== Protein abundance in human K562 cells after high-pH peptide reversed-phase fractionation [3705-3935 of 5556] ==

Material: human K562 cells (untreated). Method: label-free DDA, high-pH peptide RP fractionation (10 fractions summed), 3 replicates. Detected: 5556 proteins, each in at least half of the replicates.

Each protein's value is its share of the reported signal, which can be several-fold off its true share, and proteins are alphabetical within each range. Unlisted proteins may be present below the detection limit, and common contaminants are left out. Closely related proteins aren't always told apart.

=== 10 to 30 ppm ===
Gene	Name
ABCC1	Multidrug resistance-associated protein 1
ABHD5	1-acylglycerol-3-phosphate O-acyltransferase ABHD5
ABL2	Tyrosine-protein kinase ABL2
ACTR10	Actin-related protein 10
ACTR5	Actin-related protein 5
AIDA	Axin interactor, dorsalization-associated protein
ANAPC16	Anaphase-promoting complex subunit 16
ARAF	Serine/threonine-protein kinase A-Raf
ARHGEF12	Rho guanine nucleotide exchange factor 12
ARL2BP	ADP-ribosylation factor-like protein 2-binding protein
ARMCX3	Armadillo repeat-containing X-linked protein 3
ARPC1A	Actin-related protein 2/3 complex subunit 1A
ASPSCR1	Tether containing UBX domain for GLUT4
ATF2	Cyclic AMP-dependent transcription factor ATF-2
ATG9A	Autophagy-related protein 9A
ATL2	Atlastin-2
ATP2B4	Plasma membrane calcium-transporting ATPase 4
ATP5PF	ATP synthase peripheral stalk subunit F6, mitochondrial
ATP6V1D	V-type proton ATPase subunit D
AUP1	Lipid droplet-regulating VLDL assembly factor AUP1
B3GAT3	Galactosylgalactosylxylosylprotein 3-beta-glucuronosyltransferase 3
BAG1	BAG family molecular chaperone regulator 1
BRAP	BRCA1-associated protein
C8orf82	UPF0598 protein C8orf82
CAMSAP1	Calmodulin-regulated spectrin-associated protein 1
CASP10	Caspase-10
CASP8	Caspase-8
CASP9	Caspase-9
CCDC93	Coiled-coil domain-containing protein 93
CCNH	Cyclin-H
CENPM	Centromere protein M
CEP44	Centrosomal protein of 44 kDa
CERS2	Ceramide synthase 2
CHTOP	Chromatin target of PRMT1 protein
CISD2	CDGSH iron-sulfur domain-containing protein 2
CLPTM1L	Lipid scramblase CLPTM1L
CMC1	COX assembly mitochondrial protein homolog
CNOT4	CCR4-NOT transcription complex subunit 4
COPS7B	COP9 signalosome complex subunit 7b
CRBN	Protein cereblon
CSNK1D	Casein kinase I isoform delta
CSPP1	Centrosome and spindle pole-associated protein 1
CUTC	Copper homeostasis protein cutC homolog
CYB5R2	NADH-cytochrome b5 reductase 2
DAPK3	Death-associated protein kinase 3
DCAF16	DDB1- and CUL4-associated factor 16
DDAH2	Putative hydrolase DDAH2
DDHD2	Triacylglycerol hydrolase DDHD2
DDX55	ATP-dependent RNA helicase DDX55
DHRS2	Dehydrogenase/reductase SDR family member 2, mitochondrial
DHX34	Probable ATP-dependent RNA helicase DHX34
DNAJC13	DnaJ homolog subfamily C member 13
DNAJC3	DnaJ homolog subfamily C member 3
DOCK9	Dedicator of cytokinesis protein 9
DPP7	Dipeptidyl peptidase 2
EDARADD	Ectodysplasin-A receptor-associated adapter protein
EHD2	EH domain-containing protein 2
ELP6	Elongator complex protein 6
EMC1	ER membrane protein complex subunit 1
EPCAM	Epithelial cell adhesion molecule
ERC1	ELKS/Rab6-interacting/CAST family member 1
ETHE1	Persulfide dioxygenase ETHE1, mitochondrial
EYA3	Protein phosphatase EYA3
FAHD1	Oxaloacetate tautomerase FAHD1, mitochondrial
FAM120B	Constitutive coactivator of peroxisome proliferator-activated receptor gamma
FANCE	Fanconi anemia group E protein
FBXO3	F-box only protein 3
FRA10AC1	Protein FRA10AC1
GGA1	ADP-ribosylation factor-binding protein GGA1
GMPPB	Mannose-1-phosphate guanylyltransferase catalytic subunit beta
GOLIM4	Golgi integral membrane protein 4
GPATCH8	G patch domain-containing protein 8
GRAP2	GRB2-related adapter protein 2
GYPC	Glycophorin-C
H2BC1	Histone H2B type 1-A
HIF1AN	Hypoxia-inducible factor 1-alpha inhibitor
HMG20B	SWI/SNF-related matrix-associated actin-dependent regulator of chromatin subfamily E member 1-related
HOOK3	Protein Hook homolog 3
HS2ST1	Heparan sulfate 2-O-sulfotransferase 1
HSF1	Heat shock factor protein 1
HSPA1L	Heat shock 70 kDa protein 1-like
IFT25	Intraflagellar transport protein 25 homolog
IMP3	U3 small nucleolar ribonucleoprotein protein IMP3
INTS2	Integrator complex subunit 2
IPO13	Importin-13
ITPRID2	Protein ITPRID2
KAT7	Histone acetyltransferase KAT7
KCMF1	E3 ubiquitin-protein ligase KCMF1
KLHDC4	Kelch domain-containing protein 4
KLHL11	Kelch-like protein 11
L3MBTL2	Lethal(3)malignant brain tumor-like protein 2
LAGE3	EKC/KEOPS complex subunit LAGE3
LAMTOR4	Ragulator complex protein LAMTOR4
LGALS8	Galectin-8
LNPEP	Leucyl-cystinyl aminopeptidase
LZTFL1	Leucine zipper transcription factor-like protein 1
MAGEA3	Melanoma-associated antigen 3
MAIP1	m-AAA protease-interacting protein 1, mitochondrial
MAP7D3	MAP7 domain-containing protein 3
MAPK8	Mitogen-activated protein kinase 8
MAPKAPK3	MAP kinase-activated protein kinase 3
MARS2	Methionine--tRNA ligase, mitochondrial
MAU2	MAU2 chromatid cohesion factor homolog
MCEE	Methylmalonyl-CoA epimerase, mitochondrial
MED27	Mediator of RNA polymerase II transcription subunit 27
MEN1	Menin
MICU2	Calcium uptake protein 2, mitochondrial
MIOS	GATOR2 complex protein MIOS
MKRN1	E3 ubiquitin-protein ligase makorin-1
MLEC	Malectin
MMS22L	Protein MMS22-like
MND1	Meiotic nuclear division protein 1 homolog
MOCS2	Molybdopterin synthase catalytic subunit
MON1B	Vacuolar fusion protein MON1 homolog B
MRM3	rRNA methyltransferase 3, mitochondrial
MRPL20	Large ribosomal subunit protein bL20m
MRPL32	Large ribosomal subunit protein bL32m
MRPS11	Small ribosomal subunit protein uS11m
MTMR12	Myotubularin-related protein 12
MUL1	Mitochondrial ubiquitin ligase activator of NFKB 1
NCALD	Neurocalcin-delta
NCOR2	Nuclear receptor corepressor 2
NDOR1	NADPH-dependent diflavin oxidoreductase 1
NDUFA7	NADH dehydrogenase [ubiquinone] 1 alpha subcomplex subunit 7
NDUFB9	NADH dehydrogenase [ubiquinone] 1 beta subcomplex subunit 9
NET1	Neuroepithelial cell-transforming gene 1 protein
NFKBIB	NF-kappa-B inhibitor beta
NFYB	Nuclear transcription factor Y subunit beta
NIBAN1	Protein Niban 1
NME6	Nucleoside diphosphate kinase 6
NOM1	Nucleolar MIF4G domain-containing protein 1
NOPCHAP1	NOP protein chaperone 1
NR3C1	Glucocorticoid receptor
NUFIP1	FMR1-interacting protein NUFIP1
OCRL	Inositol polyphosphate 5-phosphatase OCRL
OTUD5	OTU domain-containing protein 5
PCGF3	Polycomb group RING finger protein 3
PCTP	Phosphatidylcholine transfer protein
PDCD2	Programmed cell death protein 2
PDPK1	3-phosphoinositide-dependent protein kinase 1
PDPR	Pyruvate dehydrogenase phosphatase regulatory subunit, mitochondrial
PEX6	Peroxisomal ATPase PEX6
PHF10	PHD finger protein 10
PHF19	PHD finger protein 19
PHKA1	Phosphorylase b kinase regulatory subunit alpha, skeletal muscle isoform
PHKA2	Phosphorylase b kinase regulatory subunit alpha, liver isoform
PMF1	Polyamine-modulated factor 1
PMS1	PMS1 protein homolog 1
POLR2G	DNA-directed RNA polymerase II subunit RPB7
POP4	Ribonuclease P protein subunit p29
PTBP2	Polypyrimidine tract-binding protein 2
PTCD1	Pentatricopeptide repeat-containing protein 1, mitochondrial
PUM2	Pumilio homolog 2
PUS3	tRNA pseudouridine(38/39) synthase
PYCR3	Pyrroline-5-carboxylate reductase 3
QSOX2	Sulfhydryl oxidase 2
RAB24	Ras-related protein Rab-24
RAB31	Ras-related protein Rab-31
RAB4A	Ras-related protein Rab-4A
RABGGTA	Geranylgeranyl transferase type-2 subunit alpha
RAC2	Ras-related C3 botulinum toxin substrate 2
RALA	Ras-related protein Ral-A
RAP1GAP	Rap1 GTPase-activating protein 1
RBM7	RNA-binding protein 7
RDH10	Retinol dehydrogenase 10
RHOT1	Mitochondrial Rho GTPase 1
RHOXF2	Rhox homeobox family member 2
RMC1	Regulator of MON1-CCZ1 complex
RPF1	Ribosome production factor 1
RPL26L1	Ribosomal protein uL24-like
RPP25L	Ribonuclease P protein subunit p25-like protein
RWDD4	RWD domain-containing protein 4
S100A6	Protein S100-A6
SACS	Sacsin
SAGE1	Sarcoma antigen 1
SELENOI	Ethanolaminephosphotransferase 1
SGMS1	Phosphatidylcholine:ceramide cholinephosphotransferase 1
SH3BGRL2	SH3 domain-binding glutamic acid-rich-like protein 2
SHCBP1	SHC SH2 domain-binding protein 1
SHKBP1	SH3KBP1-binding protein 1
SLC25A33	Solute carrier family 25 member 33
SNRNP27	U4/U6.U5 small nuclear ribonucleoprotein 27 kDa protein
SOS1	Son of sevenless homolog 1
SPG21	Maspardin
SQLE	Squalene monooxygenase
SRGAP2	SLIT-ROBO Rho GTPase-activating protein 2
STX17	Syntaxin-17
SUMF2	Inactive C-alpha-formylglycine-generating enzyme 2
TAL1	T-cell acute lymphocytic leukemia protein 1
TARBP2	RISC-loading complex subunit TARBP2
TARS3	Threonine--tRNA ligase 2, cytoplasmic
TBC1D10B	TBC1 domain family member 10B
TCF20	Transcription factor 20
TEFM	Transcription elongation factor, mitochondrial
TGFBRAP1	Transforming growth factor-beta receptor-associated protein 1
TIMM21	Mitochondrial import inner membrane translocase subunit Tim21
TMED2	Transmembrane emp24 domain-containing protein 2
TMEM63A	Mechanosensitive cation channel TMEM63A
TMX2	Thioredoxin-related transmembrane protein 2
TOR1B	Torsin-1B
TPRKB	EKC/KEOPS complex subunit TPRKB
TRAPPC13	Trafficking protein particle complex subunit 13
TRIM14	Tripartite motif-containing protein 14
TRMT12	tRNA wybutosine-synthesizing protein 2 homolog
TRMT2B	tRNA (uracil-5-)-methyltransferase homolog B
TRMT5	tRNA (guanine(37)-N(1))-methyltransferase
TTC38	Tetratricopeptide repeat protein 38
TUBGCP4	Gamma-tubulin complex component 4
TXNIP	Thioredoxin-interacting protein
TXNL4A	Thioredoxin-like protein 4A
UBE2R2	Ubiquitin-conjugating enzyme E2 R2
UBE2V2	Ubiquitin-conjugating enzyme E2 variant 2
UBQLN2	Ubiquilin-2
USP38	Ubiquitin carboxyl-terminal hydrolase 38
USP6NL	USP6 N-terminal-like protein
UXT	Protein UXT
VPS39	Vam6/Vps39-like protein
VPS53	Vacuolar protein sorting-associated protein 53 homolog
WASHC3	WASH complex subunit 3
YIPF3	Protein YIPF3
YTHDF3	YTH domain-containing family protein 3
ZCCHC9	Zinc finger CCHC domain-containing protein 9
ZFP91	E3 ubiquitin-protein ligase ZFP91
ZGPAT	Zinc finger CCCH-type with G patch domain-containing protein
ZMAT2	Zinc finger matrin-type protein 2
ZMYM1	Zinc finger MYM-type protein 1
ZNF217	Zinc finger protein 217
ZNF346	Zinc finger protein 346
ZNF692	Zinc finger protein 692
ZNF706	Zinc finger protein 706
ZNF787	Zinc finger protein 787